Sus scrofa DLG5 – Discs large MAGUK scaffold protein 5

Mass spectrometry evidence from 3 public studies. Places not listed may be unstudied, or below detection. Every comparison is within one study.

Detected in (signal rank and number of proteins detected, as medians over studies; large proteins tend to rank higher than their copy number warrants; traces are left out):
* anterior pituitary cells	no. 2600 of 6400 (1 study)
* endometrium	no. 2400 of 5100 (1 study)
* pancreatic ductal organoids	no. 3200 of 8300 (1 study)